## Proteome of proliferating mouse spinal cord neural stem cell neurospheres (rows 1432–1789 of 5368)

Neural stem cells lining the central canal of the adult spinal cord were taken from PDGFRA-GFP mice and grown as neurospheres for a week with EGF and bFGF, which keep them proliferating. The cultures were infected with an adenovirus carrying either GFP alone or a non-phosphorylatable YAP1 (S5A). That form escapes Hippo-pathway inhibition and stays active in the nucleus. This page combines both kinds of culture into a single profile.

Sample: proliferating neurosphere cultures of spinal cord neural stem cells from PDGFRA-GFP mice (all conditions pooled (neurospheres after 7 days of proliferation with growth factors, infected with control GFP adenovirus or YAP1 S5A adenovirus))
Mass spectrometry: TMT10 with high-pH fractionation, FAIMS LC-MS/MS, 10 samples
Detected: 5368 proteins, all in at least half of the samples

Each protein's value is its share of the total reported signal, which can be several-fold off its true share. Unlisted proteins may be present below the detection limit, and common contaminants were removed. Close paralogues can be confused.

| gene name | protein | abundance (%) |
| --- | --- | --- |
| Tmem33 | Transmembrane protein 33 | 0.018 |
| Srsf11 | Serine and arginine-rich splicing factor 11 | 0.017 |
| Cdh13 | Cadherin-13 | 0.017 |
| Mta1 | Metastasis-associated protein MTA1 | 0.017 |
| Nudcd1 | NudC domain-containing protein 1 | 0.017 |
| Wls | Protein wntless homolog | 0.017 |
| Rcc1 | Regulator of chromosome condensation | 0.017 |
| Morf4l2 | Mortality factor 4-like protein 2 | 0.017 |
| Emd | Emerin | 0.017 |
| Aamp | Angio-associated migratory cell protein | 0.017 |
| Tmem43 | Transmembrane protein 43 | 0.017 |
| Scarb2 | Lysosome membrane protein 2 | 0.017 |
| Rpl36 | Large ribosomal subunit protein eL36 | 0.017 |
| Agl | Glycogen debranching enzyme | 0.017 |
| Mrps30 | Large ribosomal subunit protein mL65 | 0.017 |
| Abi2 | Abl interactor 2 | 0.017 |
| Kdm3b | Lysine-specific demethylase 3B | 0.017 |
| Gphn | Gephyrin | 0.017 |
| Fam50a | Protein FAM50A | 0.017 |
| Dbn1 | Drebrin | 0.017 |
| Atad1 | Outer mitochondrial transmembrane helix translocase | 0.017 |
| Pura | Transcriptional activator protein Pur-alpha | 0.017 |
| Msto1 | Protein misato homolog 1 | 0.017 |
| Dbnl | Drebrin-like protein | 0.017 |
| Ubxn4 | UBX domain-containing protein 4 | 0.017 |
| Tbca | Tubulin-specific chaperone A | 0.017 |
| Map2k4 | Dual specificity mitogen-activated protein kinase kinase 4 | 0.017 |
| Ccs | Copper chaperone for superoxide dismutase | 0.017 |
| Cdc73 | Parafibromin | 0.017 |
| Mprip | Myosin phosphatase Rho-interacting protein | 0.017 |
| Aldh4a1 | Delta-1-pyrroline-5-carboxylate dehydrogenase, mitochondrial | 0.017 |
| Gemin5 | Gem-associated protein 5 | 0.017 |
| Rfc1 | Replication factor C subunit 1 | 0.017 |
| Nop2 | 28S rRNA (cytosine-C(5))-methyltransferase | 0.017 |
| Qsox2 | Sulfhydryl oxidase 2 | 0.017 |
| Ablim1 | Actin-binding LIM protein 1 | 0.017 |
| Tm9sf2 | Transmembrane 9 superfamily member 2 | 0.017 |
| Erh | Enhancer of rudimentary homolog | 0.017 |
| Akt1 | RAC-alpha serine/threonine-protein kinase | 0.017 |
| Wdr12 | Ribosome biogenesis protein WDR12 | 0.017 |
| Lmnb2 | Lamin-B2 | 0.017 |
| Crk | Adapter molecule crk | 0.017 |
| Erg28 | Ergosterol biosynthetic protein 28 homolog | 0.017 |
| Ints7 | Integrator complex subunit 7 | 0.017 |
| Rpl22 | Large ribosomal subunit protein eL22 | 0.017 |
| Rras2 | Ras-related protein R-Ras2 | 0.017 |
| Nup188 | Nucleoporin NUP188 | 0.017 |
| Fmr1 | Fragile X messenger ribonucleoprotein 1 | 0.017 |
| Lzic | Protein LZIC | 0.017 |
| Rabgap1 | Rab GTPase-activating protein 1 | 0.017 |
| Pin1 | Peptidyl-prolyl cis-trans isomerase NIMA-interacting 1 | 0.017 |
| Kpna6 | Importin subunit alpha-7 | 0.017 |
| Bdh1 | D-beta-hydroxybutyrate dehydrogenase, mitochondrial | 0.017 |
| Aak1 | AP2-associated protein kinase 1 | 0.017 |
| Nvl | Nuclear valosin-containing protein-like | 0.017 |
| Sepsecs | O-phosphoseryl-tRNA(Sec) selenium transferase | 0.017 |
| Clpx | ATP-dependent clpX-like chaperone, mitochondrial | 0.017 |
| Tiprl | TIP41-like protein | 0.017 |
| Gpd2 | Glycerol-3-phosphate dehydrogenase, mitochondrial | 0.017 |
| Exosc10 | Exosome complex component 10 | 0.017 |
| Faf1 | FAS-associated factor 1 | 0.017 |
| Rheb | GTP-binding protein Rheb | 0.017 |
| Xrcc5 | X-ray repair cross-complementing protein 5 | 0.017 |
| Pum2 | Pumilio homolog 2 | 0.017 |
| Jup | Junction plakoglobin | 0.017 |
| Nfkb1 | Nuclear factor NF-kappa-B p105 subunit | 0.017 |
| Eif2b2 | Translation initiation factor eIF2B subunit beta | 0.017 |
| Xrcc6 | X-ray repair cross-complementing protein 6 | 0.017 |
| Dck | Deoxycytidine kinase | 0.016 |
| Usp19 | Ubiquitin carboxyl-terminal hydrolase 19 | 0.016 |
| Anapc5 | Anaphase-promoting complex subunit 5 | 0.016 |
| Tmx2 | Thioredoxin-related transmembrane protein 2 | 0.016 |
| Nop56 | Nucleolar protein 56 | 0.016 |
| Nop58 | Nucleolar protein 58 | 0.016 |
| Rsu1 | Ras suppressor protein 1 | 0.016 |
| Ddt | D-dopachrome decarboxylase | 0.016 |
| Ywhab | 14-3-3 protein beta/alpha | 0.016 |
| Aaas | Aladin | 0.016 |
| Snrpd3 | Small nuclear ribonucleoprotein Sm D3 | 0.016 |
| Smad4 | Mothers against decapentaplegic homolog 4 | 0.016 |
| Pccb | Propionyl-CoA carboxylase beta chain, mitochondrial | 0.016 |
| Epdr1 | Mammalian ependymin-related protein 1 | 0.016 |
| Tspan6 | Tetraspanin-6 | 0.016 |
| Nfib | Nuclear factor 1 B-type | 0.016 |
| Nipbl | Nipped-B-like protein | 0.016 |
| Prpf31 | U4/U6 small nuclear ribonucleoprotein Prp31 | 0.016 |
| Mrps22 | Small ribosomal subunit protein mS22 | 0.016 |
| Nemf | Ribosome quality control complex subunit NEMF | 0.016 |
| Csnk2b | Casein kinase II subunit beta | 0.016 |
| Cdk2 | Cyclin-dependent kinase 2 | 0.016 |
| Gpd1l | Glycerol-3-phosphate dehydrogenase 1-like protein | 0.016 |
| Bsg | Basigin | 0.016 |
| Pmpcb | Mitochondrial-processing peptidase subunit beta | 0.016 |
| Ppp1cb | Serine/threonine-protein phosphatase PP1-beta catalytic subunit | 0.016 |
| Cnpy3 | Protein canopy homolog 3 | 0.016 |
| Nek9 | Serine/threonine-protein kinase Nek9 | 0.016 |
| Peg10 | Retrotransposon-derived protein PEG10 | 0.016 |
| Pex19 | Peroxisomal biogenesis factor 19 | 0.016 |
| Hspa2 | Heat shock-related 70 kDa protein 2 | 0.016 |
| Acadsb | Short/branched chain specific acyl-CoA dehydrogenase, mitochondrial | 0.016 |
| Thoc2 | THO complex subunit 2 | 0.016 |
| Alyref | THO complex subunit 4 | 0.016 |
| Rab3gap1 | Rab3 GTPase-activating protein catalytic subunit | 0.016 |
| Ndufa2 | NADH dehydrogenase [ubiquinone] 1 alpha subcomplex subunit 2 | 0.016 |
| Camk1 | Calcium/calmodulin-dependent protein kinase type 1 | 0.016 |
| Sdhc | Succinate dehydrogenase cytochrome b560 subunit, mitochondrial | 0.016 |
| Nfia | Nuclear factor 1 A-type | 0.016 |
| Rnpep | Aminopeptidase B | 0.016 |
| Atp5mj | ATP synthase F(0) complex subunit j, mitochondrial | 0.016 |
| Pelp1 | Proline-, glutamic acid- and leucine-rich protein 1 | 0.016 |
| Thyn1 | Thymocyte nuclear protein 1 | 0.016 |
| Dnajb1 | DnaJ homolog subfamily B member 1 | 0.016 |
| Ubl4a | Ubiquitin-like protein 4A | 0.016 |
| Hook3 | Protein Hook homolog 3 | 0.016 |
| Ppp4r2 | Serine/threonine-protein phosphatase 4 regulatory subunit 2 | 0.016 |
| Tpd52l2 | Tumor protein D54 | 0.016 |
| Ndufs6 | NADH dehydrogenase [ubiquinone] iron-sulfur protein 6, mitochondrial | 0.016 |
| Map2k2 | Dual specificity mitogen-activated protein kinase kinase 2 | 0.016 |
| Dhrs1 | Dehydrogenase/reductase SDR family member 1 | 0.016 |
| Ftsj3 | pre-rRNA 2'-O-ribose RNA methyltransferase FTSJ3 | 0.016 |
| Gclc | Glutamate--cysteine ligase catalytic subunit | 0.016 |
| Eif4a2 | Eukaryotic initiation factor 4A-II | 0.016 |
| Mogs | Mannosyl-oligosaccharide glucosidase | 0.016 |
| Snx27 | Sorting nexin-27 | 0.016 |
| Ptn | Pleiotrophin | 0.016 |
| Ddx3y | ATP-dependent RNA helicase DDX3Y | 0.016 |
| Ptprz1 | Receptor-type tyrosine-protein phosphatase zeta | 0.016 |
| Atp5mg | ATP synthase F(0) complex subunit g, mitochondrial | 0.016 |
| Tubb3 | Tubulin beta-3 chain | 0.016 |
| Eif6 | Eukaryotic translation initiation factor 6 | 0.016 |
| Ist1 | IST1 homolog | 0.016 |
| Zmpste24 | CAAX prenyl protease 1 homolog | 0.016 |
| Ppp1r9b | Neurabin-2 | 0.016 |
| Ptk7 | Inactive tyrosine-protein kinase 7 | 0.016 |
| Sars2 | Serine--tRNA ligase, mitochondrial | 0.016 |
| Parva | Alpha-parvin | 0.016 |
| Eml4 | Echinoderm microtubule-associated protein-like 4 | 0.016 |
| Luc7l2 | Putative RNA-binding protein Luc7-like 2 | 0.016 |
| Pdcl3 | Phosducin-like protein 3 | 0.016 |
| Pin4 | Peptidyl-prolyl cis-trans isomerase NIMA-interacting 4 | 0.016 |
| Rap2b | Ras-related protein Rap-2b | 0.016 |
| Mad2l1 | Mitotic spindle assembly checkpoint protein MAD2A | 0.016 |
| Rab3gap2 | Rab3 GTPase-activating protein non-catalytic subunit | 0.016 |
| Ddx39a | ATP-dependent RNA helicase DDX39A | 0.016 |
| Tmod3 | Tropomodulin-3 | 0.016 |
| Dhfr | Dihydrofolate reductase | 0.016 |
| Prkcb | Protein kinase C beta type | 0.016 |
| Fbxo22 | F-box only protein 22 | 0.016 |
| Ncln | BOS complex subunit NCLN | 0.016 |
| Raly | RNA-binding protein Raly | 0.016 |
| Setd3 | Actin-histidine N-methyltransferase | 0.016 |
| Gnai3 | Guanine nucleotide-binding protein G(i) subunit alpha-3 | 0.016 |
| Sec11a | Signal peptidase complex catalytic subunit SEC11A | 0.016 |
| Plod3 | Multifunctional procollagen lysine hydroxylase and glycosyltransferase LH3 | 0.016 |
| Ubr5 | E3 ubiquitin-protein ligase UBR5 | 0.015 |
| Eef1e1 | Eukaryotic translation elongation factor 1 epsilon-1 | 0.015 |
| Edf1 | Endothelial differentiation-related factor 1 | 0.015 |
| Srsf9 | Serine/arginine-rich splicing factor 9 | 0.015 |
| Dimt1 | Dimethyladenosine transferase | 0.015 |
| Pfdn5 | Prefoldin subunit 5 | 0.015 |
| Arxes2/Arxes1 | Adipocyte-related X-chromosome expressed sequence 2 | 0.015 |
| Gna13 | Guanine nucleotide-binding protein subunit alpha-13 | 0.015 |
| Trp53i11 | Tumor protein p53-inducible protein 11 | 0.015 |
| Mydgf | Myeloid-derived growth factor | 0.015 |
| Chmp4b | Charged multivesicular body protein 4b | 0.015 |
| Gtpbp4 | GTP-binding protein 4 | 0.015 |
| Cdc42bpb | Serine/threonine-protein kinase MRCK beta | 0.015 |
| Sbds | Ribosome maturation protein SBDS | 0.015 |
| Thoc5 | THO complex subunit 5 homolog | 0.015 |
| Ssr1 | Translocon-associated protein subunit alpha | 0.015 |
| Mtco2 | Cytochrome c oxidase subunit 2 | 0.015 |
| Utp20 | Small subunit processome component 20 homolog | 0.015 |
| Ppa2 | Inorganic pyrophosphatase 2, mitochondrial | 0.015 |
| Nrxn1 | Neurexin-1 | 0.015 |
| Bicd2 | Protein bicaudal D homolog 2 | 0.015 |
| Eif4g3 | Eukaryotic translation initiation factor 4 gamma 3 | 0.015 |
| Mrpl3 | Large ribosomal subunit protein uL3m | 0.015 |
| Sar1a | Small COPII coat GTPase SAR1A | 0.015 |
| Dazap1 | DAZ-associated protein 1 | 0.015 |
| P3h1 | Prolyl 3-hydroxylase 1 | 0.015 |
| Akap8 | A-kinase anchor protein 8 | 0.015 |
| Gls | Glutaminase kidney isoform, mitochondrial | 0.015 |
| Gusb | Beta-glucuronidase | 0.015 |
| Pmvk | Phosphomevalonate kinase | 0.015 |
| Ube2d3 | Ubiquitin-conjugating enzyme E2 D3 | 0.015 |
| Kctd12 | BTB/POZ domain-containing protein KCTD12 | 0.015 |
| Add1 | Alpha-adducin | 0.015 |
| Uhrf1 | E3 ubiquitin-protein ligase UHRF1 | 0.015 |
| Clasp2 | CLIP-associating protein 2 | 0.015 |
| Maip1 | m-AAA protease-interacting protein 1, mitochondrial | 0.015 |
| Sting1 | Stimulator of interferon genes protein | 0.015 |
| Eif1b/Eif1 | Eukaryotic translation initiation factor 1b | 0.015 |
| Gba1 | Lysosomal acid glucosylceramidase | 0.015 |
| Wdr3 | WD repeat-containing protein 3 | 0.015 |
| Srsf4 | Serine/arginine-rich splicing factor 4 | 0.015 |
| Tubg1/Tubg2 | Tubulin gamma-1 chain | 0.015 |
| Psmg2 | Proteasome assembly chaperone 2 | 0.015 |
| Actr1b | Beta-centractin | 0.015 |
| Galnt1 | Polypeptide N-acetylgalactosaminyltransferase 1 | 0.015 |
| Smpd2 | Sphingomyelin phosphodiesterase 2 | 0.015 |
| Jam2 | Junctional adhesion molecule B | 0.015 |
| Fkbp9 | Peptidyl-prolyl cis-trans isomerase FKBP9 | 0.015 |
| Xpo7 | Exportin-7 | 0.015 |
| Ncbp2 | Nuclear cap-binding protein subunit 2 | 0.015 |
| Sec61b | Protein transport protein Sec61 subunit beta | 0.015 |
| Smarcc1 | SWI/SNF complex subunit SMARCC1 | 0.015 |
| Fxr2 | RNA-binding protein FXR2 | 0.015 |
| Cdc37 | Hsp90 co-chaperone Cdc37 | 0.015 |
| Ptpn12 | Tyrosine-protein phosphatase non-receptor type 12 | 0.015 |
| Ddx50 | ATP-dependent RNA helicase DDX50 | 0.015 |
| Prpf3 | U4/U6 small nuclear ribonucleoprotein Prp3 | 0.015 |
| Ubqln1 | Ubiquilin-1 | 0.015 |
| Pgm5 | Phosphoglucomutase-like protein 5 | 0.015 |
| Ociad1 | OCIA domain-containing protein 1 | 0.015 |
| Pdxdc1 | Pyridoxal-dependent decarboxylase domain-containing protein 1 | 0.015 |
| Myl1/Myl3 | Myosin light chain 1/3, skeletal muscle isoform | 0.015 |
| Phpt1 | 14 kDa phosphohistidine phosphatase | 0.015 |
| Sec24d | SEC24 homolog D, COPII coat complex component | 0.015 |
| Fhl1 | Four and a half LIM domains protein 1 | 0.015 |
| Rragc | Ras-related GTP-binding protein C | 0.015 |
| Efl1 | Elongation factor-like GTPase 1 | 0.015 |
| Mtor | Serine/threonine-protein kinase mTOR | 0.015 |
| Nae1 | NEDD8-activating enzyme E1 regulatory subunit | 0.015 |
| Acyp1 | Acylphosphatase-1 | 0.015 |
| Cul5 | Cullin-5 | 0.015 |
| Rnf20 | E3 ubiquitin-protein ligase BRE1A | 0.015 |
| Aldh6a1 | Methylmalonate-semialdehyde/malonate-semialdehyde dehydrogenase [acylating], mitochondrial | 0.015 |
| Pqbp1 | Polyglutamine-binding protein 1 | 0.015 |
| Lztfl1 | Leucine zipper transcription factor-like protein 1 | 0.015 |
| Yap1 | Transcriptional coactivator YAP1 | 0.015 |
| Eloc | Elongin-C | 0.015 |
| Apeh | Acylamino-acid-releasing enzyme | 0.015 |
| Morf4l1 | Mortality factor 4-like protein 1 | 0.014 |
| Hk2 | Hexokinase-2 | 0.014 |
| Pabpn1 | Polyadenylate-binding protein 2 | 0.014 |
| Snx5 | Sorting nexin-5 | 0.014 |
| Smarcb1 | SWI/SNF-related matrix-associated actin-dependent regulator of chromatin subfamily B member 1 | 0.014 |
| Pdhx | Pyruvate dehydrogenase protein X component, mitochondrial | 0.014 |
| Yars2 | Tyrosine--tRNA ligase, mitochondrial | 0.014 |
| Ints1 | Integrator complex subunit 1 | 0.014 |
| Tmco1 | Calcium load-activated calcium channel | 0.014 |
| Arf5 | ADP-ribosylation factor 5 | 0.014 |
| Gnl3 | Guanine nucleotide-binding protein-like 3 | 0.014 |
| Pafah1b3 | Platelet-activating factor acetylhydrolase IB subunit alpha1 | 0.014 |
| Col12a1 | Collagen alpha-1(XII) chain | 0.014 |
| Cttnbp2nl | CTTNBP2 N-terminal-like protein | 0.014 |
| Gyg1 | Glycogenin-1 | 0.014 |
| Rbm7 | RNA-binding protein 7 | 0.014 |
| Usp24 | Ubiquitin carboxyl-terminal hydrolase 24 | 0.014 |
| Rpl22l1 | Ribosomal protein eL22-like 1 | 0.014 |
| Adpgk | ADP-dependent glucokinase | 0.014 |
| Hells | Lymphocyte-specific helicase | 0.014 |
| Ylpm1 | YLP motif-containing protein 1 | 0.014 |
| Copg2 | Coatomer subunit gamma-2 | 0.014 |
| Ppp2r5e | Serine/threonine-protein phosphatase 2A 56 kDa regulatory subunit epsilon isoform | 0.014 |
| Tomm20 | Mitochondrial import receptor subunit TOM20 homolog | 0.014 |
| Ercc6l | DNA excision repair protein ERCC-6-like | 0.014 |
| Nptn | Neuroplastin | 0.014 |
| Aimp2 | Aminoacyl tRNA synthase complex-interacting multifunctional protein 2 | 0.014 |
| Shmt1 | Serine hydroxymethyltransferase, cytosolic | 0.014 |
| Nup54 | Nuclear pore complex protein Nup54 | 0.014 |
| Slc4a4 | Electrogenic sodium bicarbonate cotransporter 1 | 0.014 |
| Usp39 | Ubiquitin carboxyl-terminal hydrolase 39 | 0.014 |
| Psmb2 | Proteasome subunit beta type-2 | 0.014 |
| Slc25a25 | Mitochondrial adenyl nucleotide antiporter SLC25A25 | 0.014 |
| Capza1 | F-actin-capping protein subunit alpha-1 | 0.014 |
| Ndufa5 | NADH dehydrogenase [ubiquinone] 1 alpha subcomplex subunit 5 | 0.014 |
| Msra | Mitochondrial peptide methionine sulfoxide reductase | 0.014 |
| Cip2a | Protein CIP2A | 0.014 |
| Rbbp9 | Serine hydrolase RBBP9 | 0.014 |
| Zc3h11a | Zinc finger CCCH domain-containing protein 11A | 0.014 |
| Bcas1 | Breast carcinoma-amplified sequence 1 homolog | 0.014 |
| Chp1 | Calcineurin B homologous protein 1 | 0.014 |
| Ncstn | Nicastrin | 0.014 |
| Hmgb3 | High mobility group protein B3 | 0.014 |
| Nubp1 | Cytosolic Fe-S cluster assembly factor NUBP1 | 0.014 |
| Cwc15 | Spliceosome-associated protein CWC15 homolog | 0.014 |
| Washc5 | WASH complex subunit 5 | 0.014 |
| Sympk | Symplekin | 0.014 |
| Sparc | SPARC | 0.014 |
| Gtpbp1 | GTP-binding protein 1 | 0.014 |
| Galnt2 | Polypeptide N-acetylgalactosaminyltransferase 2 | 0.014 |
| Naa35 | N-alpha-acetyltransferase 35, NatC auxiliary subunit | 0.014 |
| Dcaf1 | DDB1- and CUL4-associated factor 1 | 0.014 |
| Rps26 | Small ribosomal subunit protein eS26 | 0.014 |
| Abhd6 | Monoacylglycerol lipase ABHD6 | 0.014 |
| Sipa1l3 | Signal-induced proliferation-associated 1-like protein 3 | 0.014 |
| Nol10 | Nucleolar protein 10 | 0.014 |
| Adprs | ADP-ribosylhydrolase ARH3 | 0.014 |
| Pdzd8 | PDZ domain-containing protein 8 | 0.014 |
| Akr1b10 | aldose reductase | 0.014 |
| Ptgr1 | Prostaglandin reductase 1 | 0.014 |
| Eps8 | Epidermal growth factor receptor kinase substrate 8 | 0.014 |
| Mrpl33 | Large ribosomal subunit protein bL33m | 0.014 |
| Mesd | LRP chaperone MESD | 0.014 |
| Asph | Aspartyl/asparaginyl beta-hydroxylase | 0.014 |
| Arhgap5 | Rho GTPase-activating protein 5 | 0.014 |
| Cavin1 | Caveolae-associated protein 1 | 0.014 |
| Cltb | Clathrin light chain B | 0.014 |
| Papola | Poly(A) polymerase alpha | 0.014 |
| Uchl3 | Ubiquitin carboxyl-terminal hydrolase isozyme L3 | 0.014 |
| Gnas | Guanine nucleotide-binding protein G(s) subunit alpha isoforms XLas | 0.014 |
| Csk | Tyrosine-protein kinase CSK | 0.014 |
| Psme3ip1 | PSME3-interacting protein | 0.014 |
| Dido1 | Death-inducer obliterator 1 | 0.014 |
| Nck1 | SH2/SH3 adapter protein Nck1 | 0.014 |
| Mpdz | Multiple PDZ domain protein | 0.014 |
| Sdf4 | 45 kDa calcium-binding protein | 0.014 |
| Lmf2 | Lipase maturation factor 2 | 0.014 |
| Unc119b | Protein unc-119 homolog B | 0.014 |
| Plk1 | Serine/threonine-protein kinase PLK1 | 0.014 |
| H1f10 | H1.10 linker histone | 0.014 |
| Wdr6 | tRNA (34-2'-O)-methyltransferase regulator WDR6 | 0.014 |
| Fndc3b | Fibronectin type III domain-containing protein 3B | 0.014 |
| Ythdc1 | YTH domain-containing protein 1 | 0.013 |
| Ptcd3 | Small ribosomal subunit protein mS39 | 0.013 |
| Tbl1xr1 | F-box-like/WD repeat-containing protein TBL1XR1 | 0.013 |
| Ermp1 | Endoplasmic reticulum metallopeptidase 1 | 0.013 |
| Tomm40 | Mitochondrial import receptor subunit TOM40 homolog | 0.013 |
| Blvra | Biliverdin reductase A | 0.013 |
| Heatr3 | HEAT repeat-containing protein 3 | 0.013 |
| Cmtr1 | Cap-specific mRNA (nucleoside-2'-O-)-methyltransferase 1 | 0.013 |
| Sf3b4 | Splicing factor 3B subunit 4 | 0.013 |
| Mrps34 | Small ribosomal subunit protein mS34 | 0.013 |
| Prkra | Interferon-inducible double-stranded RNA-dependent protein kinase activator A | 0.013 |
| Rbm17 | Splicing factor 45 | 0.013 |
| Ppm1a | Protein phosphatase 1A | 0.013 |
| Dus3l | tRNA-dihydrouridine(47) synthase [NAD(P)(+)]-like | 0.013 |
| Ptbp2 | Polypyrimidine tract-binding protein 2 | 0.013 |
| Ints3 | Integrator complex subunit 3 | 0.013 |
| Ebna1bp2 | Probable rRNA-processing protein EBP2 | 0.013 |
| Fam98b | Protein FAM98B | 0.013 |
| Ufd1 | Ubiquitin recognition factor in ER-associated degradation protein 1 | 0.013 |
| Gatad2a | Transcriptional repressor p66 alpha | 0.013 |
| Ndufa13 | NADH dehydrogenase [ubiquinone] 1 alpha subcomplex subunit 13 | 0.013 |
| Dctn4 | Dynactin subunit 4 | 0.013 |
| Cbx1 | Chromobox protein homolog 1 | 0.013 |
| Ogfr | Opioid growth factor receptor | 0.013 |
| M6pr | Cation-dependent mannose-6-phosphate receptor | 0.013 |
| Dut | Deoxyuridine 5'-triphosphate nucleotidohydrolase | 0.013 |
| Acbd3 | Golgi resident protein GCP60 | 0.013 |
| Sephs1 | Selenide, water dikinase 1 | 0.013 |
| Ppp1r2 | Protein phosphatase inhibitor 2 | 0.013 |
| Mvd | Diphosphomevalonate decarboxylase | 0.013 |
| Kif2a | Kinesin-like protein KIF2A | 0.013 |
| Rps23 | Small ribosomal subunit protein uS12 | 0.013 |
| Btf3l4 | Transcription factor BTF3 homolog 4 | 0.013 |
| Celf1 | CUGBP Elav-like family member 1 | 0.013 |
| Brix1 | Ribosome biogenesis protein BRX1 homolog | 0.013 |
| Tra2b | Transformer-2 protein homolog beta | 0.013 |
| Sart1 | U4/U6.U5 tri-snRNP-associated protein 1 | 0.013 |
| Lama5 | Laminin subunit alpha-5 | 0.013 |
| Pgap1 | GPI inositol-deacylase | 0.013 |
| Gns | N-acetylglucosamine-6-sulfatase | 0.013 |
| Naxe | NAD(P)H-hydrate epimerase | 0.013 |
| Diaph1 | Protein diaphanous homolog 1 | 0.013 |
| Atox1 | Copper transport protein ATOX1 | 0.013 |
| Hexim1 | Protein HEXIM1 | 0.013 |